# SAOUHSC_00466 – Putative 4-diphosphocytidyl-2-C-methyl-D-erythritol kinase in Staphylococcus aureus

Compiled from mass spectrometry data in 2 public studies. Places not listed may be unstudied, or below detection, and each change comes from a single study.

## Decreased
  monensin-resistant mutant 2 vs susceptible parent strain, in Staphylococcus aureus USA300 JE2 strains grown in Mueller-Hinton broth: 1.4× (n=2)
  monensin-resistant mutant 3 vs susceptible parent strain, in Staphylococcus aureus USA300 JE2 strains grown in Mueller-Hinton broth: 1.7× (n=2)
  monensin-resistant mutant 4 vs susceptible parent strain, in Staphylococcus aureus USA300 JE2 strains grown in Mueller-Hinton broth: 1.4× (n=2)
  0.39 µM I16 vs DMSO, stationary phase, in Staphylococcus aureus NCTC 8325 cultures in stationary growth phase: 1.7× (n=3)
  3.13 µM I16 vs DMSO, stationary phase, in Staphylococcus aureus NCTC 8325 cultures in stationary growth phase: 2.1× (n=3)